# Tbrg4 – FAST kinase domain-containing protein 4 in Mus musculus [Q91YM4]

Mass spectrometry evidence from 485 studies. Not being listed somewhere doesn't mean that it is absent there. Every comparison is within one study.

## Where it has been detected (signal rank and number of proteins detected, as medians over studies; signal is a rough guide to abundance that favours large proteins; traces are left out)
- primary neurons  #140 of 9200 (1 study)
- spinal cord macrophages  #200 of 8400 (1 study)
- MIN6 cells  #350 of 8300 (1 study)
- subcutaneous adipose tissue  #490 of 8700 (1 study)
- visceral adipose tissue  #570 of 8700 (1 study)
- CGR8 cells  #860 of 6000 (1 study)
- hepatoma cells  #1100 of 8600 (1 study)
- colon epithelium (Mus musculus with Citrobacter rodentium)  #1000 of 6300 (1 study)
- heart left ventricle  #930 of 4200 (5 studies, 580 to 2100)
- gastric epithelial cells  #980 of 4400 (1 study)
- gastruloids  #1100 of 5000 (1 study)
- right ventricle  #1100 of 4900 (3 studies, 970 to 2500)
- LLC cells  #1200 of 5500 (1 study)
- left ventricle  #1100 of 4800 (5 studies, 1000 to 2400)
- spleen T cells  #940 of 3300 (1 study)
- brown adipose tissue  #1100 of 4300 (11 studies, middle half 720 to 1400)
- cardiomyocytes  #710 of 1800 (3 studies, 550 to 820)
- spinal cord neural stem cells  #1200 of 5400 (1 study)
- colon epithelial cells  #1200 of 4700 (5 studies, 790 to 1600)
- heart  #1100 of 3900 (29 studies, middle half 890 to 1500)
- intestinal organoids  #1300 of 5300 (2 studies, 1300 to 1400)
- NSC-34 cells  #1500 of 6300 (1 study)
- proximal colon  #1400 of 5900 (1 study)
- KPK cells  #1100 of 3700 (1 study)
- Ba/F3 cells  #1300 of 4900 (3 studies, 1100 to 1800)
- KP-1 cells  #1200 of 3600 (1 study)
- muscle stem cells  #1600 of 6900 (1 study)
- tibialis anterior muscle  #1100 of 3000 (1 study)
- distal colon  #1500 of 6000 (1 study)
- B16-F10 cells  #1700 of 7400 (1 study)
- iKras PDAC cells  #1500 of 5100 (1 study)
- embryonic stem cells  #1500 of 5000 (25 studies, middle half 1100 to 1900)
- diaphragm  #1700 of 6100 (1 study)
- cytotoxic T cells  #1800 of 6600 (5 studies, 1700 to 2300)
- large intestine  #1900 of 7300 (1 study)
- ileum  #1700 of 6100 (1 study)
- hepatocytes  #1900 of 6600 (3 studies, 1500 to 2100)
- left atrium  #1700 of 5300 (2 studies, 1100 to 2300)
- activated B cells  #2100 of 7800 (2 studies, 1900 to 2200)
- fetal liver HSPCs  #1500 of 3800 (1 study)
- blood progenitor cells  #2200 of 8300 (1 study)
- activated CD4+ T cells  #1600 of 4600 (2 studies, 1200 to 2000)
- kidney tubules  #1900 of 6100 (2 studies, 1800 to 2000)
- primary myoblasts  #1700 of 5000 (2 studies, 1000 to 2400)
- C2C12 cells  #1900 of 6100 (2 studies, 1800 to 2000)
- cultured hippocampal neurons  #1600 of 4400 (1 study)
- osteoclasts  #1400 of 3400 (1 study)
- lymph node T cells  #2000 of 7000 (1 study)
- mixed forebrain culture  #1400 of 3300 (1 study)
- Th2 cells  #2100 of 7200 (2 studies, 2000 to 2200)
- quadriceps muscle  #1400 of 3100 (3 studies, 1100 to 2500)
- stomach  #2200 of 7700 (3 studies, 1800 to 3900)
- Pfa1 cells  #1600 of 4100 (1 study)
- intestinal epithelial cells  #2100 of 7300 (1 study)
- N9 microglia  #2000 of 6300 (1 study)
- small intestine epithelium  #1600 of 4200 (2 studies, 1500 to 1800)
- T-cell blasts  #1600 of 4100 (1 study)
- soleus muscle  #1700 of 4800 (5 studies, 910 to 2200)
- small intestine  #2000 of 6000 (2 studies, 1600 to 2300)
- fibroblasts  #2000 of 6400 (2 studies, 2000 to 2100)
- hematopoietic progenitor cells  #2100 of 6600 (1 study)
- skeletal muscle fibers  #1100 of 1800 (1 study)
- Th17 cells  #1800 of 4600 (2 studies, 1600 to 1900)
- intestinal crypts  #1600 of 3800 (2 studies, 590 to 2600)
- colon (Mus musculus with Citrobacter rodentium)  #1800 of 4700 (1 study)
- right atrium  #1900 of 5500 (2 studies, 1300 to 2600)
- AML cells  #2000 of 5600 (1 study)
- testis  #2300 of 7800 (4 studies, 1500 to 6600)
- MH22a cells  #2100 of 6300 (1 study)
- adipose tissue  #2200 of 6500 (1 study)
- B16 cells  #2000 of 5600 (1 study)
- activated splenocytes  #1900 of 5000 (1 study)
- pluripotent stem cells  #2300 of 7000 (1 study)
- kidney  #2100 of 5700 (21 studies, middle half 1800 to 2400)
- jejunum  #2000 of 5400 (3 studies, 1900 to 2100)
- microglia  #2200 of 6100 (4 studies, 370 to 4100)
- mIMCD3 cells  #2000 of 5400 (1 study)
- NIH-3T3 cells  #1900 of 4900 (5 studies, 1400 to 2800)
- immortalized macrophages  #2000 of 4900 (1 study)
- liver  #2000 of 5300 (64 studies, middle half 1800 to 2500)
- MutuDC cells  #2200 of 6400 (1 study)
- embryo  #2100 of 5700 (1 study)
- Neuro-2a cells  #2400 of 6900 (3 studies, 1800 to 2400)
- J774A.1 cells  #2200 of 5900 (1 study)
- muscle satellite cells  #1500 of 2700 (1 study)
- anterior presomitic mesoderm  #2500 of 7500 (1 study)
- neural stem cells  #2200 of 6000 (2 studies, 1700 to 2800)
- E0771 cells  #2200 of 6000 (1 study)
- somites  #2500 of 7500 (1 study)
- LM3 cells  #2200 of 5800 (1 study)
- spermatocytes  #2400 of 7000 (1 study)
- colon  #2500 of 7500 (5 studies, 1500 to 2700)
- Y1 cells  #1700 of 3400 (1 study)
- muscle-tendon junction  #1700 of 3400 (1 study)
- CD8+ T cells  #2400 of 6800 (10 studies, middle half 1700 to 2900)
- intestine  #2300 of 6200 (2 studies, 1700 to 3000)
- AML12 cells  #1900 of 4100 (3 studies, 1600 to 2200)
- gonadal adipose tissue  #2400 of 6400 (1 study)
- spermatogonia  #2300 of 5900 (2 studies, 1900 to 2700)
- RAW264.7 cells  #2200 of 5300 (3 studies, 1800 to 2500)
- Hoxb8 progenitor cells  #2100 of 4800 (1 study)
- Hoxb8-derived macrophages  #2200 of 5100 (2 studies, 2000 to 2400)
- spleen B cells  #2400 of 5900 (2 studies, 2300 to 2400)
- BV-2 cells  #2500 of 6200 (3 studies, 1900 to 2500)
- T cells  #2400 of 6100 (3 studies, 1500 to 3400)
- head  #2400 of 5800 (1 study)
- nucleus accumbens  #2300 of 5400 (1 study)
- C2C12 myotubes  #2300 of 5300 (2 studies, 2100 to 2500)
- skeletal muscle  #1900 of 3700 (11 studies, middle half 1500 to 2400)
- liver-recruited macrophages  #2200 of 4600 (1 study)
- preosteoclasts  #2400 of 5600 (1 study)
- ML-1 cells  #2700 of 7000 (1 study)
- Hepa 1-6 cells  #2600 of 6100 (2 studies)
- NCU10K cells  #2000 of 3600 (1 study)
- cecum  #2100 of 4200 (1 study)
- cortex  #2700 of 6700 (1 study)
- Hoxb8-FL cells  #1700 of 2600 (1 study)
- cancer-associated fibroblasts  #2400 of 5500 (1 study)
- Hoxb8-derived neutrophils  #2100 of 3900 (1 study)
- immortalized bone marrow-derived macrophages  #2500 of 5100 (3 studies, 2200 to 2600)
- posterior presomitic mesoderm  #3000 of 7400 (1 study)
- retinal progenitor cells  #2400 of 4700 (1 study)
- MEF cells  #2500 of 5100 (1 study)
- pre-B cells  #1900 of 3100 (1 study)
- bone marrow  #3000 of 7600 (2 studies, 2100 to 4000)
- hippocampal neurons  #3000 of 7300 (2 studies, 2500 to 3500)
- BMA3.1A7 cells  #2600 of 5500 (1 study)
- naive CD4+ T cells  #2300 of 4200 (2 studies, 1900 to 2600)
- embryonic fibroblasts  #2800 of 6400 (18 studies, middle half 2400 to 3600)
- dentate gyrus  #2400 of 4700 (1 study)
- retina  #2900 of 6700 (4 studies, 2300 to 4700)
- gastrocnemius muscle  #2200 of 3800 (4 studies, 1900 to 2300)
- pancreas  #3100 of 7400 (2 studies, 3000 to 3200)
- CD4+ T cells  #3100 of 7100 (6 studies, 2700 to 4000)
- heart infarct border zone  #2000 of 2900 (1 study)
- lung tumor  #2700 of 5500 (1 study)
- hippocampus  #2800 of 6000 (15 studies, middle half 2500 to 3300)
- IMG microglial cells  #3200 of 7700 (2 studies)
- full-grown oocytes  #2100 of 3400 (1 study)
- marginal zone B cells  #2600 of 4900 (1 study)
- splenic marginal zone B cells  #2600 of 4900 (1 study)
- midbrain  #2600 of 5100 (1 study)
- macrophages  #2700 of 5500 (2 studies, 2300 to 3100)
- cortical neurons  #2900 of 6000 (5 studies, 2100 to 3600)
- kidney medullary cells  #2400 of 4200 (1 study)
- RAW264.7 cells (Mus musculus with Streptococcus suis)  #2000 of 2800 (1 study)
- spinal cord stem cell cultures  #2600 of 4900 (1 study)
- B cells  #3000 of 6800 (2 studies, 2600 to 3500)
- striatum  #3000 of 6700 (4 studies, 2700 to 4700)
- cardiac outflow tract  #2900 of 6200 (1 study)
- natural killer cells  #2500 of 4600 (2 studies, 2000 to 3000)
- cerebral cortex  #3100 of 6800 (6 studies, 3000 to 4600)
- blastocyst  #2500 of 4400 (3 studies, 1400 to 3000)
- dorsal root ganglion  #3400 of 7900 (3 studies, 2300 to 3600)
- thalamus  #3600 of 8800 (1 study)
- γδT17 cells  #3000 of 6100 (1 study)
- primary hepatocytes  #2800 of 4900 (2 studies, 2200 to 3400)
- brain  #3100 of 6000 (27 studies, middle half 2400 to 3700)
- glomeruli  #4000 of 9700 (1 study)
- spleen  #3600 of 8100 (7 studies, 2000 to 5200)
- cultured microglia  #3400 of 7000 (1 study)
- tendon  #2500 of 3600 (1 study)
- bone marrow monocytes  #2600 of 4100 (1 study)
- thymus  #3700 of 7900 (2 studies, 3600 to 3800)
- glomerulus  #2700 of 4200 (3 studies, 2400 to 3200)
- pancreatic islets  #3800 of 8400 (3 studies, 3600 to 3900)
- small cell lung cancer cells  #3200 of 5700 (1 study)
- naive CD8+ T cells  #2900 of 4700 (2 studies, 2500 to 3300)
- round spermatids  #3300 of 6100 (2 studies, 3200 to 3400)
- lung fibroblasts  #3600 of 7100 (1 study)
- embryo head  #3600 of 7400 (1 study)
- cerebellum  #3400 of 6500 (4 studies, 3200 to 3900)
- subcutaneous white adipose tissue  #3400 of 6100 (3 studies, 2200 to 3500)
- bone marrow pro/pre-B cells  #2800 of 4200 (1 study)
- bone marrow-derived macrophages  #3500 of 6300 (5 studies, 3500 to 3800)
- gonadal white adipocytes  #3900 of 7600 (1 study)
- prefrontal cortex  #3300 of 5600 (4 studies, 2800 to 3500)
- brain endothelial cells  #3300 of 5500 (3 studies, 2800 to 3900)
- pancreatic epithelial cells  #3300 of 5400 (1 study)
- bone marrow inflammatory monocytes  #3700 of 6700 (1 study)
- thoracic aorta  #4000 of 7900 (1 study)
- bEnd.3 cells  #3300 of 5300 (2 studies)
- forebrain  #4000 of 7600 (1 study)
- paw skin  #3900 of 6900 (2 studies, 3600 to 4100)
- hypothalamus  #3900 of 6700 (4 studies, 3200 to 4900)
- ovary  #3900 of 6900 (2 studies, 3800 to 4100)
- podocytes  #4100 of 7400 (1 study)
- peritoneal mast cells  #3200 of 4700 (1 study)
- cortical astrocytes  #3900 of 6500 (1 study)
- pericytes  #3400 of 5000 (1 study)
- lung  #4200 of 7400 (6 studies, 3100 to 5500)
- lung adenocarcinoma cells  #3600 of 5500 (1 study)
- skin fibroblasts  #3700 of 5400 (1 study)
- tenocytes  #4100 of 6200 (1 study)
- pancreatic cancer cells  #4500 of 7100 (1 study)
- mast cells  #4300 of 6600 (1 study)
- mini-oocytes  #4200 of 6000 (1 study)
- peritoneal macrophages  #4700 of 6800 (1 study)
- sciatic nerve  #4900 of 7100 (2 studies, 4700 to 5000)
- kidney glomerulus  #5400 of 8800 (1 study)

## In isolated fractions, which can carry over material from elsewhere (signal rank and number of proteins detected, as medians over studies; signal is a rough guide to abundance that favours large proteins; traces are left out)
- cerebral cortex, synaptosomes  #140 of 8100 (1 study)
- hippocampus, synaptosomes  #330 of 5300 (2 studies, 130 to 540)
- cerebral cortex, cytosol  #620 of 8200 (1 study)
- hippocampus, cytosol  #610 of 7800 (1 study)
- heart, mitochondria  #440 of 1700 (3 studies, 340 to 560)
- brown adipose tissue, mitochondria  #420 of 1500 (3 studies, 350 to 510)
- brown adipocytes, mitochondria  #630 of 3200 (1 study)
- heart, membranes  #840 of 4900 (1 study)
- gastrocnemius muscle, soluble fraction  #800 of 4300 (1 study)
- bone marrow, membranes  #1100 of 8500 (1 study)
- stem cells, chromatin  #990 of 4600 (1 study)
- small intestinal epithelial cells, membranes  #1200 of 6400 (1 study)
- embryonic stem cells, nucleus  #1200 of 6700 (1 study)
- heart left ventricle, soluble fraction  #970 of 3800 (1 study)
- C2C12 cells, cytoplasm  #1600 of 6900 (1 study)
- mesothelial cells, membranes  #1500 of 6000 (1 study)
- liver, cytoplasm  #1700 of 6600 (1 study)

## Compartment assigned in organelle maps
- mitochondrion  cortical neurons, liver, E14TG2a cells, RAW264.7 cells

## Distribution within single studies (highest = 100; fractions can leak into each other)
- liver 100, kidney 59, brain 44
- kidney 100, thymus 10, spleen 9
- BV-2 cells 100, cultured microglia 29, microglia 3
- heart 100, brain 96, stomach 82, small intestine 80, down to lung 39
- dorsal root ganglion 100, dorsal spinal cord 87, paw skin 86, sciatic nerve 28
- fractions of 4T1 cells: motile vesicles 100, blebbisomes 81, 2800 g pellet 9, large extracellular vesicles 5, down to small extracellular vesicles 3

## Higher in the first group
- LPS + IL-4 stimulation vs naive [primary B cells from mouse lymph nodes, activated in culture]: 2.3x (n=3)
- activated vs naive [primary B cells from mouse lymph nodes]: 2.3x (n=3)
- LPS and IL-4 (24 h) vs naive [CD19+ B cells sorted from lymph nodes of adult C57BL/6 mice]: 1.9x (n=3)
- TLR9 ligand added vs none, in Rock1 knockout B cells stimulated with anti-IgM and anti-CD40 [splenic CD23+ B cells from mice, purified and stimulated in vitro]: 1.3x (n=4)
- anti-CD40 + IL-4 (40 h) vs naive [B cells purified from lymph nodes of adult C57BL/6 mice]: 1.9x (n=3)
- anti-IgM (40 h) vs naive [B cells purified from lymph nodes of adult C57BL/6 mice]: 1.9x (n=3)
- anti-IgM + anti-CD40 (40 h) vs naive [B cells purified from lymph nodes of adult C57BL/6 mice]: 2.2x (n=3)
- anti-IgM + anti-CD40 + IL-4 (40 h) vs naive [B cells purified from lymph nodes of adult C57BL/6 mice]: 2.3x (n=3)
- anti-IgM + IL-4 (40 h) vs naive [B cells purified from lymph nodes of adult C57BL/6 mice]: 2.1x (n=3)
- blastocyst vs full-grown oocyte [blastocysts from C57BL/6J female x PWK/PhJ male mice, cultured in vitro from 8-cell embryos vs full-grown oocytes of C57BL/6J female mice]: 3.9x (n=2)
- Candida albicans infection (5 days) vs PBS injection [flow-sorted bone marrow neutrophils of adult mice]: quantified only in C. albicans infected (n=3)
- leukemia with homozygous mutant IL7R vs control pro/pre-B cells [sorted CD45-intermediate B220-intermediate IgM-negative pro- and pre-B cell precursors from bone marrow of mice]: 1.6x (n=3)
- CD3/CD28 stimulation for 48 h vs not stimulated, Foxk1 knockout [CD8+ T cells from wild-type mice]: 1.5x (n=4)
- COX10 knockout vs wild type [gastrocnemius muscle of adult male mice]: 2.1x (n=3)
- intermittent time-restricted feeding vs ad libitum feeding, in wild type [mitochondria isolated from hearts of mice]: 2.3x (n=4)
- cardiac-specific Cox10 knockout vs wild type [heart of young mice]: 1.5x (n=5)
- Mterf4 knockout vs control [Percoll-purified mitochondria from hearts of mice]: 3.3x (n=4)
- 4 weeks vs 1 week of age [kidney of C57BL/6J mice]: 1.7x (n=10)
- DEN-induced tumor vs nontumor tissue of DEN-treated mice [mitochondria isolated from liver of adult C3H/HeJ mice]: 2.9x (n=9)
- liver-specific Lonp1 knockout vs wild type [liver of mice]: 1.9x (n=3)
- p62 T352A knock-in vs p62 wild type, both with hepatocyte Atg7 knockout [cytoplasmic fraction of livers from 3-month-old C57BL/6 mice]: 1.6x
- 24 h 2D culture of primary hepatocytes vs whole liver [primary hepatocytes isolated from liver of adult male C57BL/6NTac mice and 2D-cultured vs liver of adult male C57BL/6NTac mice]: 2.3x (n=8)
- cold (5 °C) vs thermoneutral (30 °C), 3 weeks [subcutaneous white adipose tissue of male C57BL/6J mice]: 3.2x (n=5)
- 5% protein vs 20% protein diet, both high-carbohydrate, wild type [white adipose tissue of mice]: 2.1x (n=4)

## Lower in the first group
- Myc knockout vs control [splenic follicular B cells from mice, sorted and activated in culture with anti-IgM and IL-4 for 24 h]: 1.7x (n=3)
- Citrobacter rodentium infection (14 days) vs uninfected, in epithelial Dhps-deleted mice [isolated colonic epithelial cells of mice]: 1.9x (n=3)
- Usp30 knockout vs wild type, IL-2 maintained [in vitro activated cytotoxic T lymphocytes from mouse, maintained in IL-2]: 2.9x (n=4)
- Usp30 knockout vs wild type, both restimulated with anti-CD3 for 4.5 h [in vitro activated cytotoxic T lymphocytes from mouse, maintained in IL-2]: 3x (n=4)
- Usp30 knockout vs wild type, both restimulated with anti-CD3 for 4.5 h plus cycloheximide [in vitro activated cytotoxic T lymphocytes from mouse, maintained in IL-2]: 2.7x (n=4)
- 1.5 mM IMT (48 h) vs untreated control [mouse embryonic fibroblasts]: 1.7x (n=4)
- serum/LIF steady state vs 2iL ground state [mouse E14Tg2a embryonic stem cells]: 1.6x (n=3)
- Ssbp1 knockout vs control [ultrapure mitochondria isolated from hearts of 17-week-old mice]: 1.7x (n=5)
- Polrmt knockout vs control [Percoll-purified mitochondria from hearts of mice]: 2.5x (n=9)
- Tfam knockout vs control [Percoll-purified mitochondria from hearts of mice]: 2.5x (n=2)
- Lrpprc knockout vs control [Percoll-purified mitochondria from hearts of mice]: 2x (n=3)
- Lrpprc knockout vs control at 7 weeks of age [Percoll-purified mitochondria from hearts of mice]: 1.9x (n=4)
- AAV wild-type Rbm20 vs PBS, in wild-type mice [hearts of mice]: 1.3x (n=4)
- Nrf2 knockout vs wild type [hippocampus of mice]: 3.8x (n=6)
- Pam3CSK4 (100 ng/mL, 6 h) vs untreated [immortalized bone-marrow-derived macrophages from mice]: 2.3x (n=3)
- Pam3CSK4 priming then transfected Kdo2-lipid A vs untreated [immortalized bone-marrow-derived macrophages from mice]: 1.7x (n=3)
- Pam3CSK4 priming then transfected lipid IVa vs untreated [immortalized bone-marrow-derived macrophages from mice]: 7.5x (n=3)
- IMT vs vehicle, both on a chow diet [liver tissue of adult male C57BL/6N mice on a chow diet]: 1.6x (n=3)
- hepatocyte Tsc1 knockout with RagA GTP vs wild type [livers of adult female mice after 24 h fasting]: 1.5x (n=4)
- hepatocyte-specific Atg7 knockout vs control [cytoplasmic fraction of livers from 3-month-old C57BL/6 mice]: 1.6x
- postnatal day 5 vs day 2 [oocytes isolated from mouse ovaries]: 1.5x (n=6)
- Pkp2 conditional knockout vs control [right ventricle of mice]: 1.4x (n=5)
- round spermatids vs late diplotene spermatocytes [sorted male germ cells from mouse testis]: 1.6x (n=3)
- CAG-TFAM overexpression vs control [skeletal muscle of C57BL/6N mice]: 3.3x (n=4)
- early pachytene vs zygotene spermatocytes [sorted male germ cells from mouse testis]: 1.6x (n=3)

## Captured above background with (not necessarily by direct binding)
- UV cross-linked vs non-cross-linked, R6/2 model [RNA-bound peptides from brain cells of 12-week-old wild-type and R6/2 Huntington's disease model mice]: quantified only in HD UV (n=5)
- Twinkle-APEX2 vs empty vector [APEX2 proximity-labelling streptavidin pull-downs from mouse C2C12 myoblasts]: quantified only in Twinkle-APEX2 (n=3)
- EU-labelled vs no-EU control, 6 h of NANOG degradation [EU-RNA click-chemistry pull-downs from mouse embryonic stem cells]: quantified only in EU 6 h (n=3)
- SSBP1 antibody vs PABPC1 antibody [antibody-guided proximity-labeling pull-downs from mouse RAW264.7 macrophage cells]: 2.8x (n=3)
- TurboID-TTP pull-down vs TurboID alone, both after epoxomicin for 4 h [streptavidin pull-downs of biotinylated proteins from mouse RAW264.7 macrophage cells expressing TurboID]: 2.3x (n=3)

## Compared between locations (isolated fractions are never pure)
- MoVes vs small EVs [extracellular vesicles from mouse 4T1 breast cancer cells]: 26x higher (n=3)
- MoVes vs large EVs [extracellular vesicles from mouse 4T1 breast cancer cells]: 16x higher (n=3)
- heart vs skeletal muscle mitochondria, fed [Mus musculus mitochondria]: 26x higher (n=5)
- kidney vs brain [Mus musculus]: 1.5x higher (n=2)
- liver vs brain [Mus musculus]: 2.3x higher (n=2)
- liver vs brain [Mus musculus]: 1.5x higher (n=2)
- lung vs liver [Mus musculus membranes]: 28x lower (n=3)
- lung vs liver, ZT7 [Mus musculus nuclear extract]: 2.9x lower (n=3)
- pDC vs cDC1 [Mus musculus]: 2.1x higher (n=4)
- TIS vs parental cell lysate [Mus musculus T-cell blasts]: quantified only in CD4 T cells (n=3)
- TIS vs parental cell lysate [Mus musculus T-cell blasts]: quantified only in CD8 T cells (n=3)